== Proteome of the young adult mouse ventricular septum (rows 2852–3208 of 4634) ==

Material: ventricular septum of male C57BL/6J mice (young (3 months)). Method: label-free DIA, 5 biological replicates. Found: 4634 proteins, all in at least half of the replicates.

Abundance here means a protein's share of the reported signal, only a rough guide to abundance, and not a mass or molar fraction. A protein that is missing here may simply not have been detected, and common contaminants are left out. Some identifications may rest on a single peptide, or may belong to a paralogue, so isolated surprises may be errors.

Rbm20 (RNA-binding protein 20); 7.5 ppm
Emc3 (ER membrane protein complex subunit 3); 7.5 ppm
Usp19 (Ubiquitin carboxyl-terminal hydrolase 19); 7.5 ppm
Trappc9 (Trafficking protein particle complex subunit 9); 7.5 ppm
Vwf (von Willebrand factor); 7.5 ppm
Mob4 (MOB-like protein phocein); 7.5 ppm
Rae1 (mRNA export factor); 7.5 ppm
Supt5h (Transcription elongation factor SPT5); 7.5 ppm
Glyr1 (Cytokine-like nuclear factor N-PAC); 7.5 ppm
Gsdmd (Gasdermin-D); 7.5 ppm
Adprh (ADP-ribosylhydrolase ARH1); 7.5 ppm
Mms19 (MMS19 nucleotide excision repair protein homolog); 7.5 ppm
Hmgcs2 (Hydroxymethylglutaryl-CoA synthase, mitochondrial); 7.4 ppm
Xrn2 (5'-3' exoribonuclease 2); 7.4 ppm
Tmem50b (Transmembrane protein 50B); 7.4 ppm, seen in 4 of 5
Rpa1 (Replication protein A 70 kDa DNA-binding subunit); 7.4 ppm
Exoc4 (Exocyst complex component 4); 7.4 ppm
Prkca (Protein kinase C alpha type); 7.4 ppm
Cltb (Clathrin light chain B); 7.4 ppm
Trappc3 (Trafficking protein particle complex subunit 3); 7.4 ppm
Cox15 (Heme A synthase COX15); 7.4 ppm
Pacs1 (Phosphofurin acidic cluster sorting protein 1); 7.4 ppm
Gna12 (Guanine nucleotide-binding protein subunit alpha-12); 7.4 ppm
Eif2b1 (Translation initiation factor eIF2B subunit alpha); 7.4 ppm
Minpp1 (Multiple inositol polyphosphate phosphatase 1); 7.3 ppm
Rab35 (Ras-related protein Rab-35); 7.3 ppm
Prune2 (Protein prune homolog 2); 7.3 ppm
Plin5 (Perilipin-5); 7.3 ppm
Parp3 (Protein mono-ADP-ribosyltransferase PARP3); 7.3 ppm
Abhd18 (Protein ABHD18); 7.3 ppm
Sema3b (Semaphorin-3B); 7.3 ppm
Polr2b (DNA-directed RNA polymerase II subunit RPB2); 7.3 ppm
Fam120c (Constitutive coactivator of PPAR-gamma-like protein 2); 7.3 ppm
Cmc4 (Cx9C motif-containing protein 4); 7.3 ppm, seen in 4 of 5
Vps35l (VPS35 endosomal protein-sorting factor-like); 7.3 ppm
Bacc1 (BPTF-associated chromatin complex component 1); 7.3 ppm
Cpsf4 (Cleavage and polyadenylation specificity factor subunit 4); 7.3 ppm, seen in 4 of 5
Wls (Protein wntless homolog); 7.3 ppm
Apoc1 (Apolipoprotein C-I); 7.3 ppm, seen in 4 of 5
Abhd12 (Lysophosphatidylserine lipase ABHD12); 7.3 ppm
Ankh (Mineralization regulator ANKH); 7.3 ppm, seen in 4 of 5
Rnmt (mRNA cap guanine-N(7) methyltransferase); 7.3 ppm
Abcc4 (ATP-binding cassette sub-family C member 4); 7.2 ppm
Trappc13 (Trafficking protein particle complex subunit 13); 7.2 ppm
Dis3l2 (DIS3-like exonuclease 2); 7.2 ppm
Cpsf3 (Cleavage and polyadenylation specificity factor subunit 3); 7.2 ppm
Arvcf (Splicing regulator ARVCF); 7.2 ppm
Csnk1e (Casein kinase I isoform epsilon); 7.2 ppm
Niban1 (Protein Niban 1); 7.2 ppm
Gbp7 (Guanylate-binding protein 7); 7.2 ppm
Uqcc3 (Ubiquinol-cytochrome-c reductase complex assembly factor 3); 7.2 ppm
Nipsnap3b (Protein NipSnap homolog 3B); 7.2 ppm
Lrrc40 (Leucine-rich repeat-containing protein 40); 7.2 ppm
Tbc1d24 (TBC1 domain family member 24); 7.2 ppm
Brcc3 (Lys-63-specific deubiquitinase BRCC36); 7.2 ppm
Hbs1l (HBS1-like protein); 7.2 ppm
Nfkb2 (Nuclear factor NF-kappa-B p100 subunit); 7.2 ppm
Rab3gap1 (Rab3 GTPase-activating protein catalytic subunit); 7.2 ppm
Bad (Bcl2-associated agonist of cell death); 7.2 ppm
Hscb (Iron-sulfur cluster co-chaperone protein HscB); 7.2 ppm
Ptbp3 (Polypyrimidine tract-binding protein 3); 7.1 ppm
Dcaf6 (DDB1- and CUL4-associated factor 6); 7.1 ppm
Rbm25 (RNA-binding protein 25); 7.1 ppm, seen in 4 of 5
Epb42 (Protein 4.2); 7.1 ppm
Pigt (GPI-anchor transamidase component PIGT); 7.1 ppm
Psph (Phosphoserine phosphatase); 7.1 ppm
Khsrp (Far upstream element-binding protein 2); 7.1 ppm
Ewsr1 (RNA-binding protein EWS); 7.1 ppm
Pgls (6-phosphogluconolactonase); 7.1 ppm
Larp4b (La-related protein 4B); 7.1 ppm, seen in 4 of 5
Grb2 (Growth factor receptor-bound protein 2); 7.1 ppm
Hs1bp3 (HCLS1-binding protein 3); 7.1 ppm
Mettl17 (Ribosome assembly protein METTL17, mitochondrial); 7.1 ppm
Pld3 (5'-3' exonuclease PLD3); 7.1 ppm
Apcs (Serum amyloid P-component); 7.1 ppm
Ubtf (Nucleolar transcription factor 1); 7.1 ppm
Mrps18c (Small ribosomal subunit protein bS18m); 7.1 ppm
Igkv5-48 (Immunoglobulin kappa variable 5-48); 7.1 ppm
Ptprm (Receptor-type tyrosine-protein phosphatase mu); 7 ppm
Tom1l2 (TOM1-like protein 2); 7 ppm
Nr3c1 (Glucocorticoid receptor); 7 ppm
Exoc1 (Exocyst complex component 1); 7 ppm
Plekhf1 (Pleckstrin homology domain-containing family F member 1); 7 ppm
Dmtn (Dematin); 7 ppm
Enpp4 (Bis(5'-adenosyl)-triphosphatase enpp4); 7 ppm
Iqsec1 (IQ motif and SEC7 domain-containing protein 1); 7 ppm
Kctd12 (BTB/POZ domain-containing protein KCTD12); 7 ppm, seen in 4 of 5
Galnt2 (Polypeptide N-acetylgalactosaminyltransferase 2); 7 ppm
U2surp (U2 snRNP-associated SURP motif-containing protein); 7 ppm
Fmnl3 (Formin-like protein 3); 7 ppm
Fam3c (Protein FAM3C); 7 ppm
Bak1 (Bcl-2 homologous antagonist/killer); 6.9 ppm
Smim12 (Small integral membrane protein 12); 6.9 ppm
Ccdc9b (Coiled-coil domain-containing protein 9B); 6.9 ppm
Setd4 (SET domain-containing protein 4); 6.9 ppm
Sh3bgrl (Adapter Sh3bgrl); 6.9 ppm
Hnrnpa0 (Heterogeneous nuclear ribonucleoprotein A0); 6.9 ppm, seen in 4 of 5
Pex6 (Peroxisomal ATPase PEX6); 6.9 ppm
Dcaf8 (DDB1- and CUL4-associated factor 8); 6.9 ppm
Ubap2 (Ubiquitin-associated protein 2); 6.9 ppm
Hip1 (Huntingtin-interacting protein 1); 6.9 ppm
Mical1 ([F-actin]-monooxygenase MICAL1); 6.9 ppm
Parp12 (Protein mono-ADP-ribosyltransferase PARP12); 6.9 ppm
Dnajc8 (DnaJ homolog subfamily C member 8); 6.9 ppm
Homer1 (Homer protein homolog 1); 6.9 ppm
Pfkfb1 (6-phosphofructo-2-kinase/fructose-2,6-bisphosphatase 1); 6.9 ppm
Pter (N-acetyltaurine hydrolase); 6.9 ppm
Sdf2l1 (Stromal cell-derived factor 2-like protein 1); 6.9 ppm
Phospho2 (Pyridoxal phosphate phosphatase PHOSPHO2); 6.9 ppm
Chchd4 (Mitochondrial intermembrane space import and assembly protein 40); 6.9 ppm
Cdc42ep1 (Cdc42 effector protein 1); 6.9 ppm
Fnbp1 (Formin-binding protein 1); 6.9 ppm
Mbl2 (Mannose-binding protein C); 6.9 ppm
Ptbp2 (Polypyrimidine tract-binding protein 2); 6.8 ppm
Tfb2m (Dimethyladenosine transferase 2, mitochondrial); 6.8 ppm
Pi4k2a (Phosphatidylinositol 4-kinase type 2-alpha); 6.8 ppm
Rab8a (Ras-related protein Rab-8A); 6.8 ppm
Vamp2 (Vesicle-associated membrane protein 2); 6.8 ppm
Tprkb (EKC/KEOPS complex subunit Tprkb); 6.8 ppm
Birc6 (Dual E2 ubiquitin-conjugating enzyme/E3 ubiquitin-protein ligase BIRC6); 6.8 ppm
Ago1 (Protein argonaute-1); 6.8 ppm, seen in 4 of 5
Itm2b (Integral membrane protein 2B); 6.8 ppm
Cdkn1b (Cyclin-dependent kinase inhibitor 1B); 6.8 ppm
Q99KU6 (Bombesin receptor-activated protein C6orf89 homolog); 6.8 ppm
Map6 (Microtubule-associated protein 6); 6.8 ppm
Trim7 (E3 ubiquitin-protein ligase TRIM7); 6.8 ppm
Plscr3 (Phospholipid scramblase 3); 6.8 ppm
Txnip (Thioredoxin-interacting protein); 6.8 ppm
Pgm2l1 (Glucose 1,6-bisphosphate synthase); 6.8 ppm
Pde4a (3',5'-cyclic-AMP phosphodiesterase 4A); 6.8 ppm
Diaph2 (Protein diaphanous homolog 2); 6.8 ppm
Son (Protein SON); 6.8 ppm
Mndal (Myeloid cell nuclear differentiation antigen-like protein); 6.8 ppm
Trim25 (E3 ubiquitin/ISG15 ligase TRIM25); 6.8 ppm
Lrrc8a (Volume-regulated anion channel subunit LRRC8A); 6.7 ppm
Ssu72 (RNA polymerase II subunit A C-terminal domain phosphatase SSU72); 6.7 ppm
Tmem9b (Transmembrane protein 9B); 6.7 ppm
Aldh16a1 (Aldehyde dehydrogenase family 16 member A1); 6.7 ppm
Ik (Protein Red); 6.7 ppm
Mblac2 (Acyl-coenzyme A thioesterase MBLAC2); 6.7 ppm
Lrrfip1 (Leucine-rich repeat flightless-interacting protein 1); 6.7 ppm
Sacs (Sacsin); 6.7 ppm
Acbd5 (Acyl-CoA-binding domain-containing protein 5); 6.7 ppm
Synj1 (Synaptojanin-1); 6.7 ppm
Itgav (Integrin alpha-V); 6.7 ppm
Chordc1 (Cysteine and histidine-rich domain-containing protein 1); 6.7 ppm
Wasf2 (Actin-binding protein WASF2); 6.7 ppm
Clcc1 (Chloride channel CLIC-like protein 1); 6.7 ppm
Trim32 (E3 ubiquitin-protein ligase TRIM32); 6.7 ppm
Emilin2 (EMILIN-2); 6.7 ppm
Dkc1 (H/ACA ribonucleoprotein complex subunit DKC1); 6.7 ppm
Ctbp2 (C-terminal-binding protein 2); 6.7 ppm
Raver1 (Ribonucleoprotein PTB-binding 1); 6.7 ppm
Triobp (TRIO and F-actin-binding protein); 6.7 ppm
Emc8 (ER membrane protein complex subunit 8); 6.7 ppm
Apoa4 (Apolipoprotein A-IV); 6.7 ppm
Nhp2 (H/ACA ribonucleoprotein complex subunit 2); 6.7 ppm
Fmc1 (Protein FMC1 homolog); 6.6 ppm
Eif4g3 (Eukaryotic translation initiation factor 4 gamma 3); 6.6 ppm
Mios (GATOR2 complex protein MIOS); 6.6 ppm
Cog6 (Conserved oligomeric Golgi complex subunit 6); 6.6 ppm
Fry (Protein furry homolog); 6.6 ppm
Ube2z (Ubiquitin-conjugating enzyme E2 Z); 6.6 ppm
Usp2 (Ubiquitin carboxyl-terminal hydrolase 2); 6.6 ppm
Nmnat1 (Nicotinamide/nicotinic acid mononucleotide adenylyltransferase 1); 6.6 ppm
Hdgfl2 (Hepatoma-derived growth factor-related protein 2); 6.6 ppm
Rab28 (Ras-related protein Rab-28); 6.6 ppm, seen in 4 of 5
Gtpbp8 (GTP-binding protein 8); 6.6 ppm
Ccdc93 (Coiled-coil domain-containing protein 93); 6.6 ppm
Gpc6 (Glypican-6); 6.6 ppm
Upp1 (Uridine phosphorylase 1); 6.5 ppm
Atp6v1h (V-type proton ATPase subunit H); 6.5 ppm
Nfix (Nuclear factor 1 X-type); 6.5 ppm
Afap1l1 (Actin filament-associated protein 1-like 1); 6.5 ppm
Ppp4c (Serine/threonine-protein phosphatase 4 catalytic subunit); 6.5 ppm
Spcs3 (Signal peptidase complex subunit 3); 6.5 ppm
Rp2 (Protein XRP2); 6.5 ppm
Prpf4 (U4/U6 small nuclear ribonucleoprotein Prp4); 6.5 ppm
Cad (Multifunctional protein CAD); 6.5 ppm
Adprs (ADP-ribosylhydrolase ARH3); 6.5 ppm
Mix23 (Protein MIX23); 6.5 ppm
RO60 (RNA-binding protein Ro60); 6.5 ppm
Usp39 (Ubiquitin carboxyl-terminal hydrolase 39); 6.5 ppm
Slc25a26 (Mitochondrial S-adenosylmethionine carrier protein); 6.5 ppm
Triqk (Triple QxxK/R motif-containing protein); 6.5 ppm
Selenoo (Protein adenylyltransferase SelO, mitochondrial); 6.5 ppm
Snx18 (Sorting nexin-18); 6.5 ppm
Sema4b (Semaphorin-4B); 6.5 ppm
Oard1 (ADP-ribose glycohydrolase OARD1); 6.5 ppm
Rhog (Rho-related GTP-binding protein RhoG); 6.5 ppm
Hgs (Hepatocyte growth factor-regulated tyrosine kinase substrate); 6.4 ppm
Arfgef2 (Brefeldin A-inhibited guanine nucleotide-exchange protein 2); 6.4 ppm
Epn2 (Epsin-2); 6.4 ppm
Fv1 (Friend virus susceptibility protein 1); 6.4 ppm
Drap1 (Dr1-associated corepressor); 6.4 ppm
Sec63 (Translocation protein SEC63 homolog); 6.4 ppm, seen in 4 of 5
Wipf3 (WAS/WASL-interacting protein family member 3); 6.4 ppm
Fam185a (Protein FAM185A); 6.4 ppm
Fem1aa (Protein fem-1 homolog A-A); 6.4 ppm
Zfand1 (AN1-type zinc finger protein 1); 6.4 ppm, seen in 4 of 5
Selenot (Thioredoxin reductase-like selenoprotein T); 6.4 ppm
Fbxl20 (F-box/LRR-repeat protein 20); 6.4 ppm
Mbnl2 (Muscleblind-like protein 2); 6.4 ppm
Yrdc (Threonylcarbamoyl-AMP synthase); 6.4 ppm
Dctn6 (Dynactin subunit 6); 6.4 ppm
Caskin2 (Caskin-2); 6.4 ppm
Grsf1 (G-rich sequence factor 1); 6.4 ppm
Smchd1 (Structural maintenance of chromosomes flexible hinge domain-containing protein 1); 6.4 ppm
Tor1aip1 (Torsin-1A-interacting protein 1); 6.4 ppm
Ccdc43 (Coiled-coil domain-containing protein 43); 6.4 ppm
Rbm12 (RNA-binding protein 12); 6.4 ppm
Lman2l (VIP36-like protein); 6.4 ppm, seen in 4 of 5
Snx9 (Sorting nexin-9); 6.4 ppm
Golph3 (Golgi phosphoprotein 3); 6.3 ppm
Cd82 (CD82 antigen); 6.3 ppm
Plekha2 (Pleckstrin homology domain-containing family A member 2); 6.3 ppm
Ubac1 (Ubiquitin-associated domain-containing protein 1); 6.3 ppm
Sart1 (U4/U6.U5 tri-snRNP-associated protein 1); 6.3 ppm
Mief1 (Mitochondrial dynamics protein MID51); 6.3 ppm
Pdpk1 (3-phosphoinositide-dependent protein kinase 1); 6.3 ppm, seen in 4 of 5
Pdcl (Phosducin-like protein); 6.3 ppm, seen in 4 of 5
Ahsa2 (Activator of 90 kDa heat shock protein ATPase homolog 2); 6.3 ppm
Inpp4a (Inositol polyphosphate-4-phosphatase type I A); 6.3 ppm
Nup98 (Nuclear pore complex protein Nup98-Nup96); 6.3 ppm
Atp13a1 (Endoplasmic reticulum transmembrane helix translocase); 6.3 ppm
Ube3c (Ubiquitin-protein ligase E3C); 6.3 ppm
Sp100 (Nuclear autoantigen Sp-100); 6.3 ppm
Fhl3 (Four and a half LIM domains protein 3); 6.3 ppm
Usp10 (Ubiquitin carboxyl-terminal hydrolase 10); 6.3 ppm
Plcb3 (1-phosphatidylinositol 4,5-bisphosphate phosphodiesterase beta-3); 6.3 ppm
Sord (Sorbitol dehydrogenase); 6.2 ppm, seen in 4 of 5
Dnajc10 (DnaJ homolog subfamily C member 10); 6.2 ppm
Cilp2 (Cartilage intermediate layer protein 2); 6.2 ppm, seen in 4 of 5
Efnb3 (Ephrin-B3); 6.2 ppm
Ciapin1 (Anamorsin); 6.2 ppm
Kifbp (KIF-binding protein); 6.2 ppm
Skic3 (Superkiller complex protein 3); 6.2 ppm
Col12a1 (Collagen alpha-1(XII) chain); 6.2 ppm, seen in 4 of 5
Stat6 (Signal transducer and transcription activator 6); 6.2 ppm, seen in 4 of 5
Nckipsd (NCK-interacting protein with SH3 domain); 6.2 ppm
Tpd52 (Tumor protein D52); 6.2 ppm
Cyp27a1 (Sterol 26-hydroxylase, mitochondrial); 6.2 ppm
Oxr1 (Oxidation resistance protein 1); 6.2 ppm
Stoml2 (Stomatin-like protein 2, mitochondrial); 6.2 ppm
Pip4p2 (Type 2 phosphatidylinositol 4,5-bisphosphate 4-phosphatase); 6.2 ppm
Gbp3 (Guanylate-binding protein 3); 6.2 ppm
Meak7 (MTOR-associated protein MEAK7); 6.2 ppm, seen in 4 of 5
Washc4 (WASH complex subunit 4); 6.2 ppm
Mapkapk3 (MAP kinase-activated protein kinase 3); 6.2 ppm
Wdr37 (WD repeat-containing protein 37); 6.1 ppm
Stradb (STE20-related kinase adapter protein beta); 6.1 ppm
Dcun1d1 (DCN1-like protein 1); 6.1 ppm
Elmo1 (Engulfment and cell motility protein 1); 6.1 ppm
Nectin2 (Nectin-2); 6.1 ppm
Kcnj8 (ATP-sensitive inward rectifier potassium channel 8); 6.1 ppm
Spryd7 (SPRY domain-containing protein 7); 6.1 ppm
Fgf2 (Fibroblast growth factor 2); 6.1 ppm
Yipf4 (Protein YIPF4); 6.1 ppm, seen in 3 of 5
Poglut2 (Protein O-glucosyltransferase 2); 6.1 ppm
Spon1 (Spondin-1); 6.1 ppm
Pigu (GPI-anchor transamidase component PIGU); 6.1 ppm
Dnajb12 (DnaJ homolog subfamily B member 12); 6.1 ppm
Ilkap (Integrin-linked kinase-associated serine/threonine phosphatase 2C); 6.1 ppm
Ipo9 (Importin-9); 6.1 ppm
Nudcd3 (NudC domain-containing protein 3); 6 ppm, seen in 4 of 5
Copz2 (Coatomer subunit zeta-2); 6 ppm, seen in 4 of 5
Frg1 (Protein FRG1); 6 ppm
Cpb2 (Carboxypeptidase B2); 6 ppm
Igtp (Immunity-related GTPase family M protein 3); 6 ppm, seen in 4 of 5
Plod3 (Multifunctional procollagen lysine hydroxylase and glycosyltransferase LH3); 6 ppm
Pald1 (Paladin); 6 ppm
Safb2 (Scaffold attachment factor B2); 6 ppm
Slc25a40 (Mitochondrial glutathione transporter SLC25A40); 6 ppm, seen in 4 of 5
Cnot1 (CCR4-NOT transcription complex subunit 1); 6 ppm
Prkd2 (Serine/threonine-protein kinase D2); 6 ppm
Cybc1 (Cytochrome b-245 chaperone 1); 6 ppm, seen in 4 of 5
Plcg1 (1-phosphatidylinositol 4,5-bisphosphate phosphodiesterase gamma-1); 6 ppm
Cnst (Consortin); 6 ppm
Myl6b (Myosin light chain 6B); 5.9 ppm
P01804 (Ig heavy chain V-III region HPC76); 5.9 ppm
Lztfl1 (Leucine zipper transcription factor-like protein 1); 5.9 ppm, seen in 4 of 5
Akr1b7 (Aldo-keto reductase family 1 member B7); 5.9 ppm
Scyl2 (SCY1-like protein 2); 5.9 ppm
Dera (Deoxyribose-phosphate aldolase); 5.9 ppm
Ncbp1 (Nuclear cap-binding protein subunit 1); 5.9 ppm
Cwc15 (Spliceosome-associated protein CWC15 homolog); 5.9 ppm
Rabl6 (Rab-like protein 6); 5.9 ppm
Rab3gap2 (Rab3 GTPase-activating protein non-catalytic subunit); 5.9 ppm
Hectd3 (E3 ubiquitin-protein ligase HECTD3); 5.9 ppm, seen in 4 of 5
Epb41l3 (Band 4.1-like protein 3); 5.9 ppm
Mavs (Mitochondrial antiviral-signaling protein); 5.9 ppm
Rsl1d1 (Ribosomal L1 domain-containing protein 1); 5.9 ppm
Nup214 (Nuclear pore complex protein Nup214); 5.9 ppm
Lpgat1 (Acyl-CoA:lysophosphatidylglycerol acyltransferase 1); 5.9 ppm
Asap2 (Arf-GAP with SH3 domain, ANK repeat and PH domain-containing protein 2); 5.9 ppm
Sntb1 (Beta-1-syntrophin); 5.9 ppm
Dpp4 (Dipeptidyl peptidase 4); 5.9 ppm
Ap4s1 (AP-4 complex subunit sigma-1); 5.9 ppm
Prkab1 (5'-AMP-activated protein kinase subunit beta-1); 5.9 ppm, seen in 4 of 5
Cyp20a1 (Cytochrome P450 20A1); 5.9 ppm, seen in 4 of 5
Acsl4 (Long-chain-fatty-acid--CoA ligase 4); 5.9 ppm
Rel (Proto-oncogene c-Rel); 5.9 ppm
Dnajc25 (DnaJ homolog subfamily C member 25); 5.9 ppm
Mast2 (Microtubule-associated serine/threonine-protein kinase 2); 5.9 ppm
Lmf2 (Lipase maturation factor 2); 5.8 ppm
Tap2 (Antigen peptide transporter 2); 5.8 ppm
Bcas3 (BCAS3 microtubule associated cell migration factor); 5.8 ppm, seen in 4 of 5
Vps11 (Vacuolar protein sorting-associated protein 11 homolog); 5.8 ppm
Rbm3 (RNA-binding protein 3); 5.8 ppm, seen in 4 of 5
A1bg (Alpha-1B-glycoprotein); 5.8 ppm
Lyrm1 (LYR motif-containing protein 1); 5.8 ppm
Gfpt1 (Glutamine--fructose-6-phosphate aminotransferase [isomerizing] 1); 5.8 ppm
Osgepl1 (tRNA N6-adenosine threonylcarbamoyltransferase, mitochondrial); 5.8 ppm
Ube2e1/Ube2e3/Ube2e2 (Ubiquitin-conjugating enzyme E2 E1); 5.8 ppm, seen in 4 of 5
Manba (Beta-mannosidase); 5.8 ppm
Sod3 (Extracellular superoxide dismutase [Cu-Zn]); 5.8 ppm
Nrbp2 (Nuclear receptor-binding protein 2); 5.8 ppm
Q9CWB7 (Glutaredoxin-like protein C5orf63 homolog); 5.8 ppm
Aox1 (Aldehyde oxidase 1); 5.8 ppm
Ptp4a2 (Protein tyrosine phosphatase type IVA 2); 5.8 ppm
Nemf (Ribosome quality control complex subunit NEMF); 5.8 ppm
Dusp23 (Dual specificity protein phosphatase 23); 5.7 ppm
Ccdc50 (Coiled-coil domain-containing protein 50); 5.7 ppm
Slc27a4 (Long-chain fatty acid transport protein 4); 5.7 ppm
Taok1 (Serine/threonine-protein kinase TAO1); 5.7 ppm
Lsm4 (U6 snRNA-associated Sm-like protein LSm4); 5.7 ppm
Ccdc167 (Coiled-coil domain-containing protein 167); 5.7 ppm
Ghdc (GH3 domain-containing protein); 5.7 ppm, seen in 4 of 5
Cpsf7 (Cleavage and polyadenylation specificity factor subunit 7); 5.7 ppm
Pcbp4 (Poly(rC)-binding protein 4); 5.7 ppm
Hif1an (Hypoxia-inducible factor 1-alpha inhibitor); 5.7 ppm
Pex7 (Peroxisomal targeting signal 2 receptor); 5.7 ppm
Engase (Cytosolic endo-beta-N-acetylglucosaminidase); 5.7 ppm
Tsn (Translin); 5.7 ppm
Fyttd1 (UAP56-interacting factor); 5.7 ppm
Dennd10 (DENN domain-containing protein 10); 5.7 ppm
Cfap20 (Cilia- and flagella-associated protein 20); 5.7 ppm
Pycr3 (Pyrroline-5-carboxylate reductase 3); 5.7 ppm
Otud4 (OTU domain-containing protein 4); 5.7 ppm
Nde1 (Nuclear distribution protein nudE homolog 1); 5.7 ppm
Ehbp1 (EH domain-binding protein 1); 5.6 ppm
Clu (Clusterin); 5.6 ppm
Wdr5 (WD repeat-containing protein 5); 5.6 ppm
Srp14 (Signal recognition particle 14 kDa protein); 5.6 ppm
Pisd (Phosphatidylserine decarboxylase proenzyme, mitochondrial); 5.6 ppm
Ccpg1 (Cell cycle progression protein 1); 5.6 ppm
Wdr45b (WD repeat domain phosphoinositide-interacting protein 3); 5.6 ppm
Trak1 (Trafficking kinesin-binding protein 1); 5.6 ppm
Grb10 (Growth factor receptor-bound protein 10); 5.6 ppm
Ttc39b (Tetratricopeptide repeat protein 39B); 5.6 ppm
Cd151 (CD151 antigen); 5.6 ppm
Mtrf1 (Peptide chain release factor 1, mitochondrial); 5.6 ppm
Riok3 (Serine/threonine-protein kinase RIO3); 5.6 ppm, seen in 4 of 5
Smco1 (Single-pass membrane and coiled-coil domain-containing protein 1); 5.6 ppm
Itih5 (Inter-alpha-trypsin inhibitor heavy chain H5); 5.6 ppm
Serinc1 (Serine incorporator 1); 5.6 ppm
Rdh11 (Retinol dehydrogenase 11); 5.6 ppm